Title: Proteome of human MDA-MB-231 breast cancer cells (parental line) [1-485 of 4853]

Parental MDA-MB-231 cells, a triple-negative human breast cancer line, were lysed whole in urea and analysed by label-free LC-MS/MS. They serve as the reference line in a study of how the glycolytic enzyme pyruvate kinase M2 (PKM2) influences lipid metabolism through the ER membrane protein TMEM33 and SREBP activation.

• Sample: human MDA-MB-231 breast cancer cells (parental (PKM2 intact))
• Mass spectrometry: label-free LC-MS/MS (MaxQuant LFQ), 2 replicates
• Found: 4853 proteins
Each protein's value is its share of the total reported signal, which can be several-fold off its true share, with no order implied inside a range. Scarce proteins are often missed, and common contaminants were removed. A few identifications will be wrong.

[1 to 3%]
• ACTG1 (Actin, cytoplasmic 2)
• EEF1A1/EEF1A1P5 (Elongation factor 1-alpha 1)
• PLEC (Plectin)
• VIM (Vimentin)

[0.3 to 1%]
• ACTN1 (Alpha-actinin-1)
• ACTN4 (Alpha-actinin-4)
• AHNAK (Neuroblast differentiation-associated protein AHNAK)
• ALDOA (Fructose-bisphosphate aldolase A)
• ANXA2/ANXA2P2 (Annexin A2)
• CALR (Calreticulin)
• CFL1 (Cofilin-1)
• CLTC (Clathrin heavy chain 1)
• DYNC1H1 (Cytoplasmic dynein 1 heavy chain 1)
• EEF1G (Elongation factor 1-gamma)
• EEF2 (Elongation factor 2)
• ENO1 (Alpha-enolase)
• FASN (Fatty acid synthase)
• FLNA (Filamin-A)
• FLNB (Filamin-B)
• GAPDH (Glyceraldehyde-3-phosphate dehydrogenase)
• H2AC20/H2AC18 (Histone H2A type 2-C)
• H2BC13/H2BC14/H2BC15/… (Histone H2B type 1-L)
• H3C15 (Histone H3.2)
• H4C1 (Histone H4)
• HNRNPA1/HNRNPA1L2 (Heterogeneous nuclear ribonucleoprotein A1)
• HNRNPA2B1 (Heterogeneous nuclear ribonucleoproteins A2/B1)
• HNRNPU (Heterogeneous nuclear ribonucleoprotein U)
• HSP90AA1 (Heat shock protein HSP 90-alpha)
• HSP90AB1 (Heat shock protein HSP 90-beta)
• HSP90B1 (Endoplasmin)
• HSPA5 (Endoplasmic reticulum chaperone BiP)
• HSPA8 (Heat shock cognate 71 kDa protein)
• HSPD1 (60 kDa heat shock protein, mitochondrial)
• LDHA (L-lactate dehydrogenase A chain)
• LMNA (Prelamin-A/C)
• MYH9 (Myosin-9)
• NPM1 (Nucleophosmin)
• P4HB (Protein disulfide-isomerase)
• PDIA3 (Protein disulfide-isomerase A3)
• PGK1 (Phosphoglycerate kinase 1)
• PKM (Pyruvate kinase PKM)
• PPIA (Peptidyl-prolyl cis-trans isomerase A)
• PRDX1 (Peroxiredoxin-1)
• PRKDC (DNA-dependent protein kinase catalytic subunit)
• S100A6 (Protein S100-A6)
• SPTBN1 (Spectrin beta chain, non-erythrocytic 1)
• TPI1 (Triosephosphate isomerase)
• TUBA1B (Tubulin alpha-1B chain)
• TUBB4B (Tubulin beta-4B chain)

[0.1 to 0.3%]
• AHCY (Adenosylhomocysteinase)
• ANXA1 (Annexin A1)
• ANXA5 (Annexin A5)
• ANXA6 (Annexin A6)
• ATP1A1 (Sodium/potassium-transporting ATPase subunit alpha-1)
• ATP2A2 (Sarcoplasmic/endoplasmic reticulum calcium ATPase 2)
• ATP5F1A (ATP synthase F(1) complex subunit alpha, mitochondrial)
• ATP5F1B (ATP synthase F(1) complex subunit beta, mitochondrial)
• CAD (Multifunctional protein CAD)
• CALM1 (Calmodulin)
• CALU (Calumenin)
• CANX (Calnexin)
• CAP1 (Adenylyl cyclase-associated protein 1)
• CCT2 (T-complex protein 1 subunit beta)
• CCT3 (T-complex protein 1 subunit gamma)
• CCT4 (T-complex protein 1 subunit delta)
• CCT5 (T-complex protein 1 subunit epsilon)
• CCT6A (T-complex protein 1 subunit zeta)
• CCT7 (T-complex protein 1 subunit eta)
• CCT8 (T-complex protein 1 subunit theta)
• CD44 (CD44 antigen)
• CKAP4 (Cytoskeleton-associated protein 4)
• CLIC1 (Chloride intracellular channel protein 1)
• CORO1C (Coronin-1C)
• CSE1L (Exportin-2)
• DDX21 (Nucleolar RNA helicase 2)
• DDX39B (Spliceosome RNA helicase DDX39B)
• DDX5 (Probable ATP-dependent RNA helicase DDX5)
• DHX9 (ATP-dependent RNA helicase A)
• EEF1D (Elongation factor 1-delta)
• EIF3A (Eukaryotic translation initiation factor 3 subunit A)
• EIF3B (Eukaryotic translation initiation factor 3 subunit B)
• EIF4A1 (Eukaryotic initiation factor 4A-I)
• EIF4G1 (Eukaryotic translation initiation factor 4 gamma 1)
• EIF5A/EIF5AL1 (Eukaryotic translation initiation factor 5A-1)
• EPRS1 (Bifunctional glutamate/proline--tRNA ligase)
• FLNC (Filamin-C)
• GANAB (Neutral alpha-glucosidase AB)
• GARS1 (Glycine--tRNA ligase)
• GDI2 (Rab GDP dissociation inhibitor beta)
• GOT2 (Aspartate aminotransferase, mitochondrial)
• GPI (Glucose-6-phosphate isomerase)
• GSTP1 (Glutathione S-transferase P)
• H1-2/H1-3 (Histone H1.2)
• HLA-A (HLA class I histocompatibility antigen, A alpha chain)
• HMGB1/HMGB1P1 (High mobility group protein B1)
• HNRNPA3 (Heterogeneous nuclear ribonucleoprotein A3)
• HNRNPC (Heterogeneous nuclear ribonucleoproteins C1/C2)
• HNRNPD (Heterogeneous nuclear ribonucleoprotein D0)
• HNRNPH1 (Heterogeneous nuclear ribonucleoprotein H)
• HNRNPK (Heterogeneous nuclear ribonucleoprotein K)
• HNRNPL (Heterogeneous nuclear ribonucleoprotein L)
• HNRNPM (Heterogeneous nuclear ribonucleoprotein M)
• HNRNPR (Heterogeneous nuclear ribonucleoprotein R)
• HSPA1B/HSPA1A (Heat shock 70 kDa protein 1B)
• HSPA4 (Heat shock 70 kDa protein 4)
• HSPA9 (Stress-70 protein, mitochondrial)
• HSPE1 (10 kDa heat shock protein, mitochondrial)
• HYOU1 (Hypoxia up-regulated protein 1)
• ILF2 (Interleukin enhancer-binding factor 2)
• ILF3 (Interleukin enhancer-binding factor 3)
• IMPDH2 (Inosine-5'-monophosphate dehydrogenase 2)
• IQGAP1 (Ras GTPase-activating-like protein IQGAP1)
• ITGA2 (Integrin alpha-2)
• ITGB1 (Integrin beta-1)
• KHSRP (Far upstream element-binding protein 2)
• KPNB1 (Importin subunit beta-1)
• KRT18 (Keratin, type I cytoskeletal 18)
• LDHB (L-lactate dehydrogenase B chain)
• LGALS1 (Galectin-1)
• LRPPRC (Leucine-rich PPR motif-containing protein, mitochondrial)
• MATR3 (Matrin-3)
• MDH2 (Malate dehydrogenase, mitochondrial)
• MSN (Moesin)
• MYOF (Myoferlin)
• NAMPT (Nicotinamide phosphoribosyltransferase)
• NAP1L1 (Nucleosome assembly protein 1-like 1)
• NCL (Nucleolin)
• NDRG1 (Protein NDRG1)
• NME2/NME1 (Nucleoside diphosphate kinase B)
• NONO (Non-POU domain-containing octamer-binding protein)
• PA2G4 (Proliferation-associated protein 2G4)
• PABPC1 (Polyadenylate-binding protein 1)
• PAICS (Bifunctional phosphoribosylaminoimidazole carboxylase/phosphoribosylaminoimidazole succinocarboxamide synthetase)
• PAK2 (Serine/threonine-protein kinase PAK 2)
• PCBP1 (Poly(rC)-binding protein 1)
• PDIA6 (Protein disulfide-isomerase A6)
• PFN1 (Profilin-1)
• PGAM1 (Phosphoglycerate mutase 1)
• PPA1 (Inorganic pyrophosphatase)
• PPIB (Peptidyl-prolyl cis-trans isomerase B)
• PRDX3 (Thioredoxin-dependent peroxide reductase, mitochondrial)
• PRKCSH (Glucosidase 2 subunit beta)
• PRPF8 (Pre-mRNA-processing-splicing factor 8)
• PSMD2 (26S proteasome non-ATPase regulatory subunit 2)
• PTBP1 (Polypyrimidine tract-binding protein 1)
• RACK1 (Small ribosomal subunit protein RACK1)
• RAN (GTP-binding nuclear protein Ran)
• RPL13 (Large ribosomal subunit protein eL13)
• RPL18 (Large ribosomal subunit protein eL18)
• RPL3 (Large ribosomal subunit protein uL3)
• RPL4 (Large ribosomal subunit protein uL4)
• RPL5 (Large ribosomal subunit protein uL18)
• RPL6 (Large ribosomal subunit protein eL6)
• RPL7 (Large ribosomal subunit protein uL30)
• RPL7A (Large ribosomal subunit protein eL8)
• RPL8 (Large ribosomal subunit protein uL2)
• RPLP0/RPLP0P6 (Large ribosomal subunit protein uL10)
• RPLP2 (Large ribosomal subunit protein P2)
• RPN1 (Dolichyl-diphosphooligosaccharide--protein glycosyltransferase subunit 1)
• RPS11 (Small ribosomal subunit protein uS17)
• RPS2 (Small ribosomal subunit protein uS5)
• RPS27A (Ubiquitin-ribosomal protein eS31 fusion protein)
• RPS3 (Small ribosomal subunit protein uS3)
• RPS3A (Small ribosomal subunit protein eS1)
• RPS4X (Small ribosomal subunit protein eS4, X isoform)
• RPS8 (Small ribosomal subunit protein eS8)
• RPSA (Small ribosomal subunit protein uS2)
• RTN4 (Reticulon-4)
• SERBP1 (SERPINE1 mRNA-binding protein 1)
• SERPINH1 (Serpin H1)
• SFPQ (Splicing factor, proline- and glutamine-rich)
• SHMT2 (Serine hydroxymethyltransferase, mitochondrial)
• SLC25A3 (Solute carrier family 25 member 3)
• SLC25A6 (ADP/ATP translocase 3)
• SND1 (Staphylococcal nuclease domain-containing protein 1)
• SPTAN1 (Spectrin alpha chain, non-erythrocytic 1)
• STIP1 (Stress-induced-phosphoprotein 1)
• TAGLN2 (Transgelin-2)
• TARS1 (Threonine--tRNA ligase 1, cytoplasmic)
• TCP1 (T-complex protein 1 subunit alpha)
• TFRC (Transferrin receptor protein 1)
• TGM2 (Protein-glutamine gamma-glutamyltransferase 2)
• TKT (Transketolase)
• TLN1 (Talin-1)
• TMPO (Lamina-associated polypeptide 2, isoform alpha)
• TPM3 (Tropomyosin alpha-3 chain)
• TRIM28 (Transcription intermediary factor 1-beta)
• TUBB (Tubulin beta chain)
• TUFM (Elongation factor Tu, mitochondrial)
• UBA1 (Ubiquitin-like modifier-activating enzyme 1)
• VARS1 (Valine--tRNA ligase)
• VCL (Vinculin)
• VCP (Transitional endoplasmic reticulum ATPase)
• VDAC1 (Non-selective voltage-gated ion channel VDAC1)
• VDAC2 (Non-selective voltage-gated ion channel VDAC2)
• XRCC5 (X-ray repair cross-complementing protein 5)
• XRCC6 (X-ray repair cross-complementing protein 6)
• YWHAE (14-3-3 protein epsilon)
• YWHAZ (14-3-3 protein zeta/delta)

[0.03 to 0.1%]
• ACADVL (Very long-chain specific acyl-CoA dehydrogenase, mitochondrial)
• ACAT1 (Acetyl-CoA acetyltransferase, mitochondrial)
• ACAT2 (Acetyl-CoA acetyltransferase, cytosolic)
• ACLY (ATP-citrate synthase)
• ACO1 (Cytoplasmic aconitate hydratase)
• ACTR2 (Actin-related protein 2)
• ACTR3 (Actin-related protein 3)
• AHSA1 (Activator of 90 kDa heat shock protein ATPase homolog 1)
• AKR1B1 (Aldo-keto reductase family 1 member B1)
• ALDH18A1 (Delta-1-pyrroline-5-carboxylate synthase)
• ALYREF (THO complex subunit 4)
• ANXA3 (Annexin A3)
• AP2B1 (AP-2 complex subunit beta)
• APEX1 (DNA repair nuclease/redox regulator APEX1)
• ARF1/ARF3 (ADP-ribosylation factor 1)
• ARHGDIA (Rho GDP-dissociation inhibitor 1)
• ARPC1B (Actin-related protein 2/3 complex subunit 1B)
• ATIC (Bifunctional purine biosynthesis protein ATIC)
• BANF1 (Barrier-to-autointegration factor)
• BASP1 (Brain acid soluble protein 1)
• BCAP31 (B-cell receptor-associated protein 31)
• BSG (Basigin)
• C1QBP (Complement component 1 Q subcomponent-binding protein, mitochondrial)
• CACYBP (Calcyclin-binding protein)
• CAND1 (Cullin-associated NEDD8-dissociated protein 1)
• CAPG (Macrophage-capping protein)
• CAPZB (F-actin-capping protein subunit beta)
• CCN1 (CCN family member 1)
• CDC37 (Hsp90 co-chaperone Cdc37)
• CHD4 (Chromodomain-helicase-DNA-binding protein 4)
• CNN3 (Calponin-3)
• COPA (Coatomer subunit alpha)
• COPB1 (Coatomer subunit beta)
• COPB2 (Coatomer subunit beta')
• CS (Citrate synthase, mitochondrial)
• CTNNB1 (Catenin beta-1)
• CYB5R3 (NADH-cytochrome b5 reductase 3)
• DARS1 (Aspartate--tRNA ligase, cytoplasmic)
• DDB1 (DNA damage-binding protein 1)
• DDX1 (ATP-dependent RNA helicase DDX1)
• DDX3X/DDX3Y (ATP-dependent RNA helicase DDX3X)
• DHX15 (ATP-dependent RNA helicase DHX15)
• EEA1 (Early endosome antigen 1)
• EEF1B2 (Elongation factor 1-beta)
• EFTUD2 (116 kDa U5 small nuclear ribonucleoprotein component)
• EGFR (Epidermal growth factor receptor)
• EHD1 (EH domain-containing protein 1)
• EIF2S1 (Eukaryotic translation initiation factor 2 subunit 1)
• EIF2S2 (Eukaryotic translation initiation factor 2 subunit 2)
• EIF2S3/EIF2S3B (Eukaryotic translation initiation factor 2 subunit 3)
• EIF3C/EIF3CL (Eukaryotic translation initiation factor 3 subunit C)
• EIF3D (Eukaryotic translation initiation factor 3 subunit D)
• EIF3E (Eukaryotic translation initiation factor 3 subunit E)
• EIF3F (Eukaryotic translation initiation factor 3 subunit F)
• EIF3H (Eukaryotic translation initiation factor 3 subunit H)
• EIF3I (Eukaryotic translation initiation factor 3 subunit I)
• EIF3L (Eukaryotic translation initiation factor 3 subunit L)
• EIF3M (Eukaryotic translation initiation factor 3 subunit M)
• EIF4A3 (Eukaryotic initiation factor 4A-III)
• EIF5B (Eukaryotic translation initiation factor 5B)
• EIF6 (Eukaryotic translation initiation factor 6)
• ELAVL1 (ELAV-like protein 1)
• EPB41L3 (Band 4.1-like protein 3)
• ERO1A (ERO1-like protein alpha)
• ERP29 (Endoplasmic reticulum resident protein 29)
• ESYT1 (Extended synaptotagmin-1)
• EZR (Ezrin)
• FBL (rRNA 2'-O-methyltransferase fibrillarin)
• FEN1 (Flap endonuclease 1)
• FH (Fumarate hydratase, mitochondrial)
• FKBP1A (Peptidyl-prolyl cis-trans isomerase FKBP1A)
• FKBP4 (Peptidyl-prolyl cis-trans isomerase FKBP4)
• FUS (RNA-binding protein FUS)
• G3BP1 (Ras GTPase-activating protein-binding protein 1)
• GART (Trifunctional purine biosynthetic protein adenosine-3)
• GCN1 (Stalled ribosome sensor GCN1)
• GLO1 (Lactoylglutathione lyase)
• GLUD1/GLUD2 (Glutamate dehydrogenase 1, mitochondrial)
• GNAI2 (Guanine nucleotide-binding protein G(i) subunit alpha-2)
• GNB1 (Guanine nucleotide-binding protein G(I)/G(S)/G(T) subunit beta-1)
• GSTO1 (Glutathione S-transferase omega-1)
• H1-0 (Histone H1.0)
• H2AZ2/H2AZ1 (Histone H2A.V)
• H2BC21/H2BC3/H2BC17/… (Histone H2B type 2-E)
• HADHA (Trifunctional enzyme subunit alpha, mitochondrial)
• HADHB (Trifunctional enzyme subunit beta, mitochondrial)
• HDGF (Hepatoma-derived growth factor)
• HINT1 (Adenosine 5'-monophosphoramidase HINT1)
• HK1 (Hexokinase-1)
• HK2 (Hexokinase-2)
• HMGA1 (High mobility group protein HMG-I/HMG-Y)
• HNRNPA0 (Heterogeneous nuclear ribonucleoprotein A0)
• HNRNPAB (Heterogeneous nuclear ribonucleoprotein A/B)
• HNRNPF (Heterogeneous nuclear ribonucleoprotein F)
• HNRNPUL2 (Heterogeneous nuclear ribonucleoprotein U-like protein 2)
• HPCAL1/HPCA (Hippocalcin-like protein 1)
• HSPA6/HSPA7 (Heat shock 70 kDa protein 6)
• HSPH1 (Heat shock protein 105 kDa)
• HUWE1 (E3 ubiquitin-protein ligase HUWE1)
• IARS1 (Isoleucine--tRNA ligase, cytoplasmic)
• IMMT (MICOS complex subunit MIC60)
• IPO5 (Importin-5)
• IPO7 (Importin-7)
• ITPR3 (Inositol 1,4,5-trisphosphate-gated calcium channel ITPR3)
• KIF5B (Kinesin-1 heavy chain)
• KTN1 (Kinectin)
• LARS1 (Leucine--tRNA ligase, cytoplasmic)
• LASP1 (LIM and SH3 domain protein 1)
• LMNB1 (Lamin-B1)
• LMNB2 (Lamin-B2)
• LRRC59 (Leucine-rich repeat-containing protein 59)
• LTA4H (Leukotriene A-4 hydrolase)
• MACF1 (Microtubule-actin cross-linking factor 1, isoforms 1/2/3/4/5)
• MACROH2A1 (Core histone macro-H2A.1)
• MAP4 (Microtubule-associated protein 4)
• MAPRE1 (Microtubule-associated protein RP/EB family member 1)
• MARS1 (Methionine--tRNA ligase, cytoplasmic)
• MDH1 (Malate dehydrogenase, cytoplasmic)
• MIF (Macrophage migration inhibitory factor)
• MKI67 (Proliferation marker protein Ki-67)
• MMP1 (Interstitial collagenase)
• MTHFD1 (C-1-tetrahydrofolate synthase, cytoplasmic)
• MYL12A/MYL12B (Myosin regulatory light chain 12A)
• MYL6 (Myosin light polypeptide 6)
• MYO1C (Unconventional myosin-Ic)
• NACA (Nascent polypeptide-associated complex subunit alpha, muscle-specific form)
• NAT10 (RNA cytidine acetyltransferase)
• NOLC1 (Nucleolar and coiled-body phosphoprotein 1)
• NOP56 (Nucleolar protein 56)
• NPEPPS (Puromycin-sensitive aminopeptidase)
• NT5E (5'-nucleotidase)
• NUDC (Nuclear migration protein nudC)
• NUMA1 (Nuclear mitotic apparatus protein 1)
• OAT (Ornithine aminotransferase, mitochondrial)
• OLA1 (Obg-like ATPase 1)
• P4HA1 (Prolyl 4-hydroxylase subunit alpha-1)
• PARK7 (Parkinson disease protein 7)
• PARP1 (Poly [ADP-ribose] polymerase 1)
• PCBP2 (Poly(rC)-binding protein 2)
• PCNA (Proliferating cell nuclear antigen)
• PDCD6IP (Programmed cell death 6-interacting protein)
• PDIA4 (Protein disulfide-isomerase A4)
• PDLIM1 (PDZ and LIM domain protein 1)
• PEBP1 (Phosphatidylethanolamine-binding protein 1)
• PFKP (ATP-dependent 6-phosphofructokinase, platelet type)
• PGD (6-phosphogluconate dehydrogenase, decarboxylating)
• PGM1 (Phosphoglucomutase-1)
• PHB1 (Prohibitin 1)
• PHB2 (Prohibitin-2)
• PLIN3 (Perilipin-3)
• PLOD2 (Procollagen-lysine,2-oxoglutarate 5-dioxygenase 2)
• PLS3 (Plastin-3)
• PNP (Purine nucleoside phosphorylase)
• PPIF (Peptidyl-prolyl cis-trans isomerase F, mitochondrial)
• PPM1G (Protein phosphatase 1G)
• PPP1CA (Serine/threonine-protein phosphatase PP1-alpha catalytic subunit)
• PPP2R1A (Serine/threonine-protein phosphatase 2A 65 kDa regulatory subunit A alpha isoform)
• PRDX2 (Peroxiredoxin-2)
• PRDX6 (Peroxiredoxin-6)
• PREP (Prolyl endopeptidase)
• PRMT1 (Protein arginine N-methyltransferase 1)
• PRPF19 (Pre-mRNA-processing factor 19)
• PSMA1 (Proteasome subunit alpha type-1)
• PSMA5 (Proteasome subunit alpha type-5)
• PSMA6 (Proteasome subunit alpha type-6)
• PSMA7 (Proteasome subunit alpha type-7)
• PSMB1 (Proteasome subunit beta type-1)
• PSMC1 (26S proteasome regulatory subunit 4)
• PSMC2 (26S proteasome regulatory subunit 7)
• PSMC5 (26S proteasome regulatory subunit 8)
• PSMD1 (26S proteasome non-ATPase regulatory subunit 1)
• PSMD11 (26S proteasome non-ATPase regulatory subunit 11)
• PSMD13 (26S proteasome non-ATPase regulatory subunit 13)
• PSMD3 (26S proteasome non-ATPase regulatory subunit 3)
• PTGES3 (Prostaglandin E synthase 3)
• PTMA (Prothymosin alpha)
• PYGB (Glycogen phosphorylase, brain form)
• PYGL (Glycogen phosphorylase, liver form)
• QARS1 (Glutamine--tRNA ligase)
• RAB11B/RAB11A (Ras-related protein Rab-11B)
• RAB1A (Ras-related protein Rab-1A)
• RAB6A (Ras-related protein Rab-6A)
• RAB7A (Ras-related protein Rab-7a)
• RALY (RNA-binding protein Raly)
• RANBP1 (Ran-specific GTPase-activating protein)
• RANBP2 (E3 SUMO-protein ligase RanBP2)
• RARS1 (Arginine--tRNA ligase, cytoplasmic)
• RBBP7 (Histone-binding protein RBBP7)
• RBMX (RNA-binding motif protein, X chromosome)
• RCN1 (Reticulocalbin-1)
• RHOA (Transforming protein RhoA)
• RNH1 (Ribonuclease inhibitor)
• RPL10 (Large ribosomal subunit protein uL16)
• RPL10A (Large ribosomal subunit protein uL1)
• RPL11 (Large ribosomal subunit protein uL5)
• RPL12 (Large ribosomal subunit protein uL11)
• RPL13A (Large ribosomal subunit protein uL13)
• RPL14 (Large ribosomal subunit protein eL14)
• RPL15 (Large ribosomal subunit protein eL15)
• RPL17 (Large ribosomal subunit protein uL22)
• RPL18A (Large ribosomal subunit protein eL20)
• RPL19 (Large ribosomal subunit protein eL19)
• RPL21 (Large ribosomal subunit protein eL21)
• RPL23 (Large ribosomal subunit protein uL14)
• RPL23A (Large ribosomal subunit protein uL23)
• RPL24 (Large ribosomal subunit protein eL24)
• RPL26/RPL26L1 (Large ribosomal subunit protein uL24)
• RPL27 (Large ribosomal subunit protein eL27)
• RPL27A (Large ribosomal subunit protein uL15)
• RPL28 (Large ribosomal subunit protein eL28)
• RPL30 (Large ribosomal subunit protein eL30)
• RPL31 (Large ribosomal subunit protein eL31)
• RPL32 (Large ribosomal subunit protein eL32)
• RPL35A (Large ribosomal subunit protein eL33)
• RPL9 (Large ribosomal subunit protein uL6)
• RPLP1 (Large ribosomal subunit protein P1)
• RPN2 (Dolichyl-diphosphooligosaccharide--protein glycosyltransferase subunit 2)
• RPS12 (Small ribosomal subunit protein eS12)
• RPS13 (Small ribosomal subunit protein uS15)
• RPS14 (Small ribosomal subunit protein uS11)
• RPS15 (Small ribosomal subunit protein uS19)
• RPS15A (Small ribosomal subunit protein uS8)
• RPS16 (Small ribosomal subunit protein uS9)
• RPS17 (Small ribosomal subunit protein eS17)
• RPS18 (Small ribosomal subunit protein uS13)
• RPS19 (Small ribosomal subunit protein eS19)
• RPS25 (Small ribosomal subunit protein eS25)
• RPS5 (Small ribosomal subunit protein uS7)
• RPS6 (Small ribosomal subunit protein eS6)
• RPS7 (Small ribosomal subunit protein eS7)
• RPS9 (Small ribosomal subunit protein uS4)
• RRBP1 (Ribosome-binding protein 1)
• RTCB (RNA-splicing ligase RtcB homolog)
• RUVBL1 (RuvB-like 1)
• RUVBL2 (RuvB-like 2)
• S100A10 (Protein S100-A10)
• S100A11 (Protein S100-A11)
• SDHA (Succinate dehydrogenase [ubiquinone] flavoprotein subunit, mitochondrial)
• SEPTIN2 (Septin-2)
• SEPTIN7 (Septin-7)
• SEPTIN9 (Septin-9)
• SERPINE1 (Plasminogen activator inhibitor 1)
• SET (Protein SET)
• SF3A1 (Splicing factor 3A subunit 1)
• SF3B1 (Splicing factor 3B subunit 1)
• SF3B2 (Splicing factor 3B subunit 2)
• SF3B3 (Splicing factor 3B subunit 3)
• SFN (14-3-3 protein sigma)
• SLC2A1 (Solute carrier family 2, facilitated glucose transporter member 1)
• SLC3A2 (Amino acid transporter heavy chain SLC3A2)
• SMC3 (Structural maintenance of chromosomes protein 3)
• SNRNP200 (U5 small nuclear ribonucleoprotein 200 kDa helicase)
• SNRNP70 (U1 small nuclear ribonucleoprotein 70 kDa)
• SNRPB/SNRPN (Small nuclear ribonucleoprotein-associated proteins B and B')
• SNRPD2 (Small nuclear ribonucleoprotein Sm D2)
• SNRPD3 (Small nuclear ribonucleoprotein Sm D3)
• SOD1 (Superoxide dismutase [Cu-Zn])
• SOD2 (Superoxide dismutase [Mn], mitochondrial)
• SPANXB1 (Sperm protein associated with the nucleus on the X chromosome B1)
• SRPK1 (SRSF protein kinase 1)
• SSB (Lupus La protein)
• STMN1 (Stathmin)
• STRAP (Serine-threonine kinase receptor-associated protein)
• SUPT16H (FACT complex subunit SPT16)
• SYNCRIP (Heterogeneous nuclear ribonucleoprotein Q)
• TALDO1 (Transaldolase)
• TMSB4X (Thymosin beta-4)
• TOP1 (DNA topoisomerase 1)
• TPD52L2 (Tumor protein D54)
• TPM4 (Tropomyosin alpha-4 chain)
• TPR (Nucleoprotein TPR)
• TPT1 (Translationally-controlled tumor protein)
• TRAP1 (Heat shock protein 75 kDa, mitochondrial)
• TUBB8 (Tubulin beta-8 chain)
• TXN (Thioredoxin)
• TXNDC5 (Thioredoxin domain-containing protein 5)
• TXNRD1 (Thioredoxin reductase 1, cytoplasmic)
• UBE2N (Ubiquitin-conjugating enzyme E2 N)
• USP14 (Ubiquitin carboxyl-terminal hydrolase 14)
• VAPA (Vesicle-associated membrane protein-associated protein A)
• WDR1 (WD repeat-containing protein 1)
• XPO1 (Exportin-1)
• YBX1 (Y-box-binding protein 1)
• YWHAB (14-3-3 protein beta/alpha)
• YWHAG (14-3-3 protein gamma)
• YWHAQ (14-3-3 protein theta)

The most abundant proteins are cytoskeletal and glycolytic, led by vimentin, which fits the mesenchymal character of this line. Pyruvate kinase (PKM), the enzyme under study, ranks among the top few proteins, together with other glycolytic enzymes such as GAPDH, LDHA and enolase.